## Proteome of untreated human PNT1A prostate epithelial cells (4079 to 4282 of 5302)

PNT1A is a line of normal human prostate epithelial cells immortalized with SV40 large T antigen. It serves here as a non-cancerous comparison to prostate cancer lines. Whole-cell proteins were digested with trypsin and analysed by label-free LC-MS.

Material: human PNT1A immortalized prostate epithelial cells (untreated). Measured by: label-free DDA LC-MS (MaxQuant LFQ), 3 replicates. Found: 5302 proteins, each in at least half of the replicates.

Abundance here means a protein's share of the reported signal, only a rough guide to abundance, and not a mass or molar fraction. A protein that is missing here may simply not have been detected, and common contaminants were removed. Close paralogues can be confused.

SLC38A2 (Sodium-coupled neutral amino acid symporter 2): 7.8 ppm; TMEM41B (Transmembrane protein 41B): 7.8 ppm; SHROOM1 (Protein Shroom1): 7.8 ppm; AP1G2 (AP-1 complex subunit gamma-like 2): 7.8 ppm; POM121C/POM121 (Nuclear envelope pore membrane protein POM 121C): 7.8 ppm; DOLPP1 (Dolichyldiphosphatase 1): 7.8 ppm; CDAN1 (Codanin-1): 7.8 ppm; WDR74 (WD repeat-containing protein 74): 7.8 ppm; HLA-F (HLA class I histocompatibility antigen, alpha chain F): 7.7 ppm; AKAP17A (A-kinase anchor protein 17A): 7.7 ppm; SPTBN2 (Spectrin beta chain, non-erythrocytic 2): 7.7 ppm; ARMC9 (LisH domain-containing protein ARMC9): 7.7 ppm; STK4 (Serine/threonine-protein kinase 4): 7.7 ppm; OTUD6B (Deubiquitinase OTUD6B): 7.7 ppm; RFLNA (Refilin-A): 7.7 ppm; TBCK (TBC domain-containing protein kinase-like protein): 7.7 ppm; JMJD6 (Bifunctional arginine demethylase and lysyl-hydroxylase JMJD6): 7.7 ppm; EXOC6B (Exocyst complex component 6B): 7.7 ppm; SRCAP (Helicase SRCAP): 7.7 ppm; MINPP1 (Multiple inositol polyphosphate phosphatase 1): 7.7 ppm; TOM1L2 (TOM1-like protein 2): 7.7 ppm; MPI (Mannose-6-phosphate isomerase): 7.6 ppm.
SNF8 (Vacuolar-sorting protein SNF8): 7.6 ppm; BAIAP2L1 (BAR/IMD domain-containing adapter protein 2-like 1): 7.6 ppm; GPN1 (GPN-loop GTPase 1): 7.6 ppm, found in 2 of 3; DNMBP (Dynamin-binding protein): 7.6 ppm; RNF13 (E3 ubiquitin-protein ligase RNF13): 7.6 ppm, found in 2 of 3; MED28 (Mediator of RNA polymerase II transcription subunit 28): 7.6 ppm; NR2F2/NR2F1 (COUP transcription factor 2): 7.6 ppm; PHKA1 (Phosphorylase b kinase regulatory subunit alpha, skeletal muscle isoform): 7.6 ppm; ZYG11B (Protein zyg-11 homolog B): 7.6 ppm; WDFY1 (WD repeat and FYVE domain-containing protein 1): 7.6 ppm; PAM16 (Mitochondrial import inner membrane translocase subunit TIM16): 7.6 ppm; PRNP (Major prion protein): 7.6 ppm; NLRP2 (NACHT, LRR and PYD domains-containing protein 2): 7.6 ppm; ADAM17 (Disintegrin and metalloproteinase domain-containing protein 17): 7.6 ppm; TSTD1 (Thiosulfate:glutathione sulfurtransferase): 7.6 ppm; ZDHHC5 (Palmitoyltransferase ZDHHC5): 7.6 ppm; BOD1 (Biorientation of chromosomes in cell division protein 1): 7.5 ppm; RANBP10 (Ran-binding protein 10): 7.5 ppm; POMK (Protein O-mannose kinase): 7.5 ppm; JUNB (Transcription factor JunB): 7.5 ppm; TUBGCP4 (Gamma-tubulin complex component 4): 7.5 ppm; RPTOR (Regulatory-associated protein of mTOR): 7.5 ppm.
TIMELESS (Protein timeless homolog): 7.5 ppm; ZKSCAN1 (Zinc finger protein with KRAB and SCAN domains 1): 7.5 ppm; ORC5 (Origin recognition complex subunit 5): 7.5 ppm; FIRRM (FIGNL1-interacting regulator of recombination and mitosis): 7.5 ppm; POLR2D (DNA-directed RNA polymerase II subunit RPB4): 7.5 ppm; EIF4ENIF1 (Eukaryotic translation initiation factor 4E transporter): 7.4 ppm; MAP7 (Ensconsin): 7.4 ppm; HPSE (Heparanase): 7.4 ppm; NSUN4 (5-cytosine rRNA methyltransferase NSUN4): 7.4 ppm; USP47 (Ubiquitin carboxyl-terminal hydrolase 47): 7.4 ppm; MED30 (Mediator of RNA polymerase II transcription subunit 30): 7.4 ppm; MTRR (Methionine synthase reductase): 7.4 ppm; ANAPC2 (Anaphase-promoting complex subunit 2): 7.4 ppm; ASCC2 (Activating signal cointegrator 1 complex subunit 2): 7.4 ppm; ATG7 (Ubiquitin-like modifier-activating enzyme ATG7): 7.4 ppm; FUCA1 (Tissue alpha-L-fucosidase): 7.4 ppm; SMAP (Small acidic protein): 7.4 ppm; MPLKIP (M-phase-specific PLK1-interacting protein): 7.4 ppm; TBC1D5 (TBC1 domain family member 5): 7.4 ppm; MOCS2 (Molybdopterin synthase catalytic subunit): 7.4 ppm; ZGPAT (Zinc finger CCCH-type with G patch domain-containing protein): 7.4 ppm; ABLIM3 (Actin-binding LIM protein 3): 7.4 ppm.
SPIN1/SPIN3 (Spindlin-1): 7.3 ppm; GPRIN1 (G protein-regulated inducer of neurite outgrowth 1): 7.3 ppm; ZER1 (Protein zer-1 homolog): 7.3 ppm; DGLUCY (D-glutamate cyclase, mitochondrial): 7.3 ppm; GPATCH4 (G patch domain-containing protein 4): 7.3 ppm; ELOA (Elongin-A): 7.3 ppm; RYR2 (Ryanodine receptor 2): 7.3 ppm, found in 2 of 3; HAUS3 (HAUS augmin-like complex subunit 3): 7.3 ppm; TNRC6B (Trinucleotide repeat-containing gene 6B protein): 7.3 ppm; PMF1 (Polyamine-modulated factor 1): 7.3 ppm; FRG1 (Protein FRG1): 7.3 ppm; TOPBP1 (DNA topoisomerase 2-binding protein 1): 7.3 ppm; MB21D2 (Nucleotidyltransferase MB21D2): 7.3 ppm; CD276 (CD276 antigen): 7.3 ppm; PBX1 (Pre-B-cell leukemia transcription factor 1): 7.3 ppm; ANAPC5 (Anaphase-promoting complex subunit 5): 7.2 ppm; TIGAR (Fructose-2,6-bisphosphatase TIGAR): 7.2 ppm; BGN (Biglycan): 7.2 ppm; EFNB2 (Ephrin-B2): 7.2 ppm, found in 2 of 3; CAVIN2 (Caveolae-associated protein 2): 7.2 ppm; SAMD1 (Sterile alpha motif domain-containing protein 1): 7.2 ppm; HMGCL (Hydroxymethylglutaryl-CoA lyase, mitochondrial): 7.2 ppm, found in 2 of 3.
DMAC2L (ATP synthase subunit s, mitochondrial): 7.1 ppm; HIKESHI (Protein Hikeshi): 7.1 ppm; DDX59 (Probable ATP-dependent RNA helicase DDX59): 7.1 ppm; VWA5B2 (von Willebrand factor A domain-containing protein 5B2): 7.1 ppm; EML2 (Echinoderm microtubule-associated protein-like 2): 7.1 ppm; MARCHF5 (E3 ubiquitin-protein ligase MARCHF5): 7.1 ppm; GRN (Progranulin): 7.1 ppm; OSBPL1A (Oxysterol-binding protein-related protein 1): 7.1 ppm; UBP1 (Upstream-binding protein 1): 7.1 ppm; MRPL54 (Large ribosomal subunit protein mL54): 7.1 ppm; CLSTN1 (Calsyntenin-1): 7.1 ppm; JAK1 (Tyrosine-protein kinase JAK1): 7.1 ppm; MELTF (Melanotransferrin): 7.1 ppm; MORC2 (ATPase MORC2): 7 ppm; RWDD1 (RWD domain-containing protein 1): 7 ppm; PSMG4 (Proteasome assembly chaperone 4): 7 ppm; AKR1C2 (Aldo-keto reductase family 1 member C2): 7 ppm; CIAO2A (Cytosolic iron-sulfur assembly component 2A): 7 ppm; MYORG (Myogenesis-regulating glycosidase): 7 ppm; ERI1 (3'-5' exoribonuclease 1): 7 ppm; BNIP3L (BCL2/adenovirus E1B 19 kDa protein-interacting protein 3-like): 7 ppm; FOXK2 (Forkhead box protein K2): 7 ppm.
MEF2D (Myocyte-specific enhancer factor 2D): 7 ppm; CIAO3 (Cytosolic iron-sulfur assembly component 3): 7 ppm; NRDE2 (Nuclear exosome regulator NRDE2): 7 ppm; PRRC2B (Protein PRRC2B): 7 ppm; SERPINB8 (Serpin B8): 7 ppm; ALKBH5 (RNA demethylase ALKBH5): 7 ppm; EHBP1 (EH domain-binding protein 1): 7 ppm; PKN3 (Serine/threonine-protein kinase N3): 7 ppm, found in 2 of 3; Q6ZSR9 (Uncharacterized protein FLJ45252): 7 ppm; TRMT11 (tRNA (guanine(10)-N(2))-methyltransferase TRMT11): 7 ppm; AMDHD2 (N-acetylglucosamine-6-phosphate deacetylase): 7 ppm; BUD13 (BUD13 homolog): 6.9 ppm; AGPAT3 (1-acyl-sn-glycerol-3-phosphate acyltransferase gamma): 6.9 ppm; SCOC (Short coiled-coil protein): 6.9 ppm; CCDC25 (Coiled-coil domain-containing protein 25): 6.9 ppm, found in 2 of 3; MET (Hepatocyte growth factor receptor): 6.9 ppm; TMT1B (Thiol S-methyltransferase TMT1B): 6.9 ppm; DUS1L (tRNA-dihydrouridine(16/17) synthase [NAD(P)(+)]-like): 6.9 ppm; HTRA2 (Serine protease HTRA2, mitochondrial): 6.9 ppm, found in 2 of 3; SMIM20 (Small integral membrane protein 20): 6.9 ppm; THBS1 (Thrombospondin-1): 6.9 ppm; CDCA5 (Sororin): 6.9 ppm.
PLCD3 (1-phosphatidylinositol 4,5-bisphosphate phosphodiesterase delta-3): 6.9 ppm; B3GAT3 (Galactosylgalactosylxylosylprotein 3-beta-glucuronosyltransferase 3): 6.9 ppm; PTX3 (Pentraxin-related protein PTX3): 6.9 ppm; UHRF2 (E3 ubiquitin-protein ligase UHRF2): 6.9 ppm; PDCD2L (Programmed cell death protein 2-like): 6.9 ppm; SEC61G (Protein transport protein Sec61 subunit gamma): 6.9 ppm; RAB4A (Ras-related protein Rab-4A): 6.8 ppm, found in 2 of 3; TAF10 (Transcription initiation factor TFIID subunit 10): 6.8 ppm, found in 2 of 3; DUSP11 (RNA/RNP complex-1-interacting phosphatase): 6.8 ppm; MBD2 (Methyl-CpG-binding domain protein 2): 6.8 ppm; STBD1 (Starch-binding domain-containing protein 1): 6.8 ppm; RPP40 (Ribonuclease P protein subunit p40): 6.8 ppm; BABAM1 (BRISC and BRCA1-A complex member 1): 6.8 ppm; SERPINB9 (Serpin B9): 6.8 ppm; OVCA2 (Esterase OVCA2): 6.8 ppm; MTPAP (Poly(A) RNA polymerase, mitochondrial): 6.8 ppm; MICAL2 ([F-actin]-monooxygenase MICAL2): 6.8 ppm; TRAPPC9 (Trafficking protein particle complex subunit 9): 6.8 ppm; ATL1 (Atlastin-1): 6.8 ppm; UBE2Q1 (Ubiquitin-conjugating enzyme E2 Q1): 6.8 ppm; TMEM106B (Transmembrane protein 106B): 6.8 ppm; MTARC2 (Mitochondrial amidoxime reducing component 2): 6.8 ppm.
SPRYD7 (SPRY domain-containing protein 7): 6.8 ppm; K7EQG2 (Uncharacterized protein): 6.8 ppm; NUDT16L1 (Tudor-interacting repair regulator protein): 6.8 ppm; WDR91 (WD repeat-containing protein 91): 6.8 ppm; MCL1 (Induced myeloid leukemia cell differentiation protein Mcl-1): 6.7 ppm; AKR1C3 (Aldo-keto reductase family 1 member C3): 6.7 ppm, found in 2 of 3; KLC4 (Kinesin light chain 4): 6.7 ppm, found in 2 of 3; EHHADH (Peroxisomal bifunctional enzyme): 6.7 ppm; RAB2B (Ras-related protein Rab-2B): 6.7 ppm; FANCM (Fanconi anemia group M protein): 6.7 ppm; SMN1 (Survival motor neuron protein): 6.7 ppm; KIF3B (Kinesin-like protein KIF3B): 6.7 ppm; BICC1 (Protein bicaudal C homolog 1): 6.7 ppm, found in 2 of 3; POLE4 (DNA polymerase epsilon subunit 4): 6.7 ppm; TMUB1 (Transmembrane and ubiquitin-like domain-containing protein 1): 6.7 ppm; MAN2B2 (Epididymis-specific alpha-mannosidase): 6.7 ppm; SELENOF (Selenoprotein F): 6.7 ppm; TTF2 (Transcription termination factor 2): 6.7 ppm; POLR2I (DNA-directed RNA polymerase II subunit RPB9): 6.7 ppm; NKTR (NK-tumor recognition protein): 6.7 ppm; FAS (Tumor necrosis factor receptor superfamily member 6): 6.7 ppm; ABRAXAS2 (BRISC complex subunit Abraxas 2): 6.7 ppm.
HAX1 (HCLS1-associated protein X-1): 6.7 ppm; POLR1F (DNA-directed RNA polymerase I subunit RPA43): 6.7 ppm; FBXW11 (F-box/WD repeat-containing protein 11): 6.7 ppm; BCL2L1 (Bcl-2-like protein 1): 6.7 ppm; ACP6 (Lysophosphatidic acid phosphatase type 6): 6.6 ppm; CABIN1 (Calcineurin-binding protein cabin-1): 6.6 ppm; CC2D1B (Coiled-coil and C2 domain-containing protein 1B): 6.6 ppm; NECAP1 (Adaptin ear-binding coat-associated protein 1): 6.6 ppm; DCAF1 (DDB1- and CUL4-associated factor 1): 6.6 ppm; H7C417 (CRAL-TRIO domain-containing protein): 6.6 ppm; MUC1 (Mucin-1): 6.6 ppm; RPIA (Ribose-5-phosphate isomerase): 6.6 ppm; EPN2 (Epsin-2): 6.6 ppm; STK38L (Serine/threonine-protein kinase 38-like): 6.6 ppm; RIOX2 (Ribosomal oxygenase 2): 6.6 ppm; OGFOD3 (2-oxoglutarate and iron-dependent oxygenase domain-containing protein 3): 6.6 ppm; XPNPEP3 (Xaa-Pro aminopeptidase 3): 6.6 ppm; TSC22D4 (TSC22 domain family protein 4): 6.6 ppm; ACTN2 (Alpha-actinin-2): 6.6 ppm; PEX5 (Peroxisomal targeting signal 1 receptor): 6.6 ppm; CALCOCO2 (Calcium-binding and coiled-coil domain-containing protein 2): 6.6 ppm, found in 2 of 3; LRRC8C (Volume-regulated anion channel subunit LRRC8C): 6.6 ppm.
PVR (Poliovirus receptor): 6.5 ppm; CCDC90B (Coiled-coil domain-containing protein 90B, mitochondrial): 6.5 ppm; DDI2 (Protein DDI1 homolog 2): 6.5 ppm; COL5A2 (Collagen alpha-2(V) chain): 6.5 ppm; MZT2A/MZT2B (Mitotic-spindle organizing protein 2A): 6.5 ppm; HDAC6 (Protein deacetylase HDAC6): 6.5 ppm.